**Jchain (Immunoglobulin J chain) in Mus musculus**

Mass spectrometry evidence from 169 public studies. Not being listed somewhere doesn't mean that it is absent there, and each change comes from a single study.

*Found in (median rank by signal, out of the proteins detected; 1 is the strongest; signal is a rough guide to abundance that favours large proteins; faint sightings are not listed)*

ascites	no. 52 of 1500 (2 studies, 30 to 74)
small intestine	no. 140 of 6900 (1 study)
feces (Mus musculus with microbial community)	no. 26 of 170 (1 study)
tear fluid	no. 72 of 1300 (2 studies, 26 to 120)
urine	no. 71 of 640 (3 studies, 64 to 560)
intestinal crypts	no. 180 of 3800 (2 studies, 140 to 210)
efferent mesenteric lymph	no. 60 of 350 (1 study)
cecal contents (microbial community with Mus musculus)	no. 140 of 1800 (1 study)
afferent mesenteric lymph	no. 64 of 330 (1 study)
blood plasma (Mus musculus with Candida albicans)	no. 100 of 450 (1 study)
blood plasma	no. 100 of 430 (18 studies, middle half 87 to 130)
feces	no. 190 of 990 (1 study)
blood serum	no. 110 of 350 (7 studies, 53 to 350)
feces (microbial community with Mus musculus)	no. 160 of 530 (2 studies, 86 to 230)
lineage-negative bone marrow cells	no. 460 of 4000 (1 study)
intestinal epithelial cells	no. 760 of 7300 (1 study)
synovial fluid	no. 400 of 2000 (1 study)
cerebrospinal fluid	no. 440 of 1800 (5 studies, 95 to 1300)
saliva	no. 700 of 2700 (1 study)
spleen	no. 1200 of 7100 (8 studies, middle half 750 to 1700)
epididymal white adipose tissue	no. 1100 of 6200 (3 studies, 390 to 1500)
intestine	no. 1200 of 6000 (4 studies, 310 to 2500)
subcutaneous white adipose tissue	no. 1400 of 6900 (2 studies, 1200 to 1600)
colon	no. 1000 of 3400 (11 studies, middle half 910 to 1400)
intestinal crypt (Paneth cell-enriched)	no. 570 of 1000 (1 study)
thoracic aorta	no. 1900 of 7900 (1 study)
brown adipose tissue	no. 1700 of 6100 (3 studies, 1500 to 4800)
adipose tissue	no. 1700 of 6500 (1 study)
intestinal villus	no. 700 of 1000 (1 study)
hepatocytes	no. 1600 of 5300 (2 studies, 230 to 2900)
bronchoalveolar lavage fluid	no. 960 of 1900 (2 studies, 180 to 1700)
kidney glomerulus	no. 2200 of 8800 (1 study)
Paneth cells	no. 1700 of 4600 (1 study)
sciatic nerve	no. 2100 of 7000 (3 studies, 1600 to 3400)
small intestine epithelium	no. 1800 of 4900 (1 study)
lung	no. 2000 of 6500 (8 studies, middle half 1700 to 2800)
kidney	no. 2000 of 6000 (7 studies, 1300 to 3600)
heart	no. 1800 of 4700 (7 studies, 1000 to 2600)
cecum	no. 1800 of 4200 (1 study)
CD4+ T cells	no. 2300 of 7100 (3 studies, 1300 to 4600)
liver	no. 2100 of 5700 (36 studies, middle half 1500 to 2700)
Paneth cells (Mus musculus with Salmonella enterica)	no. 2000 of 4600 (1 study)
splenic red pulp macrophages	no. 2500 of 6400 (1 study)
stomach	no. 2800 of 7700 (1 study)
aorta	no. 2100 of 4200 (2 studies, 820 to 3300)
jejunum	no. 2500 of 5400 (3 studies, 390 to 3600)
cortex	no. 2800 of 6700 (1 study)
forearm bone	no. 2800 of 6400 (1 study)
sublingual gland	no. 2200 of 3900 (1 study)
neuroblastoma tumor	no. 3300 of 8200 (2 studies, 2200 to 4400)
colon epithelial cells	no. 2900 of 5800 (4 studies, 1400 to 4700)
glomerulus	no. 3300 of 7400 (2 studies, 2400 to 4100)
femur	no. 3200 of 6200 (1 study)
submandibular gland	no. 2600 of 3900 (1 study)
visceral adipose tissue	no. 3300 of 6400 (2 studies, 2700 to 3900)
left ventricle	no. 3200 of 5100 (2 studies, 3100 to 3300)
right atrium	no. 3400 of 5500 (1 study)
left atrium	no. 3800 of 5500 (1 study)
dorsal root ganglion	no. 4800 of 8800 (2 studies, 4400 to 5300)
subcutaneous adipose tissue	no. 5000 of 8700 (1 study)
gonadal white adipocytes	no. 4800 of 7600 (1 study)
glomeruli	no. 5600 of 9700 (1 study)

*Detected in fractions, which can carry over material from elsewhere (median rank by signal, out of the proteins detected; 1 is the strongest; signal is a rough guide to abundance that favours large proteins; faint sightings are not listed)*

blood serum, chylomicrons	no. 39 of 320 (1 study)
blood serum, glycoprotein enrichment	no. 66 of 600 (1 study)
blood plasma, extracellular vesicles	no. 120 of 1200 (2 studies, 98 to 140)
blood serum, VLDL	no. 110 of 960 (1 study)
blood plasma, VLDL	no. 57 of 240 (1 study)
blood serum, depleted of abundant proteins	no. 220 of 1400 (2 studies, 36 to 410)

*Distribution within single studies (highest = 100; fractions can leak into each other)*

sciatic nerve 100, dorsal root ganglion 32

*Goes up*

5 days after Trypanosoma brucei brucei infection vs before infection, in haptoglobin-knockout mice, in blood plasma of haptoglobin-knockout mice: 1.9× (n=4)
12 days after Trypanosoma brucei brucei infection vs before infection, in control Black mice, in blood plasma of C57BL/6 (Black) mice: 4.8× (n=3)
12 days after Trypanosoma brucei brucei infection vs before infection, in haptoglobin-knockout mice, in blood plasma of haptoglobin-knockout mice: 6.7× (n=3)
H. pylori gavage (4 weeks) vs water gavage, in serum of mice: 120× (n=6)
18 months vs 3 months of age, A30P transgenic, in cerebrospinal fluid of mice: quantified only in A30P 18 mo (n=6)
DSS colitis day 38 vs healthy, in decellularized extracellular matrix of colon from mice: 2.5× (n=5)
DSS colitis day 80 vs healthy, in decellularized extracellular matrix of colon from mice: 2× (n=5)
nephrin immunization vs PBS control, in isolated glomeruli from kidneys of mice: 1.6× (n=6)
unilateral ureteral obstruction vs sham operation, in kidney of adult mice: quantified only in UUO (n=5)
liver-specific Uox knockout vs control, in kidney of mice with hepatocyte-specific Uox deletion and control mice: 2× (n=6)
hepatocyte Tsc1 knockout with RagA GTP vs wild type, in livers of adult female mice after 24 h fasting: 1.7× (n=4)
partial hepatectomy vs control, in liver of mice: 1.7× (n=7)
with gut microbiota vs germ-free, both fed borage oil diet, in liver of mice: 2.3× (n=5)
with gut microbiota vs germ-free, both fed echium oil diet, in liver of mice: 1.9× (n=5)
fast food-mimicking diet vs low-fat diet, both at 22 °C for 24 weeks, in liver of adult male mice: 2.4× (n=6)
bleomycin-induced fibrosis at day 28 vs healthy day 0, in lung tissue of mice: 2.2× (n=4)
bleomycin vs saline, in Vcan heterozygous mice, in lung tissue of mice: quantified only in Vcan+/- bleomycin (n=3)
bleomycin (21 days) vs PBS, in wild type, in lung of adult C57BL/6J mice: 1.7× (n=3)
14-week-old vs 4-week-old females, in sciatic nerve of C57BL/6J mice: 2.6× (n=3)
imiquimod with vehicle gel vs vehicle gel only, in back skin of adult mice: 2.5× (n=6)
4 weeks vs 1 week of age, in spleen of C57BL/6J mice: quantified only in 4 weeks (n=10)
smooth muscle-specific LRP1 knockout vs wild type, in superior mesenteric artery of 14-week-old mice: quantified only in LRP1 knockout (n=4)
aged vs young, in males, in tear fluid of C57BL/6 mice: 5.4× (n=11)

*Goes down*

DSS-induced colitis vs healthy control, in colon of adult C57BL/6 mice: 1.6× (n=2)
wild-type C. rodentium-attached cells (6 dpi) vs uninfected, in EpCAM+ colonic epithelial cells sorted from distal colon of C57BL/6 mice: 2.7× (n=3)
CRM12 C. rodentium-attached cells (6 dpi) vs uninfected, in EpCAM+ colonic epithelial cells sorted from distal colon of C57BL/6 mice: 2× (n=3)
treated vs untreated, in distal colon of mice: 1.6× (n=8)
heterozygous Chchd10 mutant knock-in vs wild type, in heart tissue of mice: 1.7× (n=4)
CGI-58 ASO vs control ASO, both on CDAHFD, in liver of mice fed a choline-deficient, L-amino acid-defined, high-fat diet: 1.8× (n=6)
Adh5 knockout vs wild type, both bleomycin-treated, in lung of adult C57BL/6J mice: 1.5× (n=3)
24 h 2D culture of primary hepatocytes vs whole liver, in primary hepatocytes isolated from liver of adult male C57BL/6NTac mice and 2D-cultured vs liver of adult male C57BL/6NTac mice: 21× (n=8)
female vs male, in young mice, in tear fluid of C57BL/6 mice: 10× (n=9)
female vs male, in aged mice, in tear fluid of C57BL/6 mice: 2.3× (n=9)

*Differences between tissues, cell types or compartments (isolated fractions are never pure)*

dorsal spinal cord vs dorsal root ganglia, in Mus musculus: quantified only in DRG (n=6)
kidney vs liver, ZT4, in Mus musculus nuclear extract: 2× higher (n=3)
kidney vs liver, ZT10, in Mus musculus nuclear extract: 9.4× lower (n=3)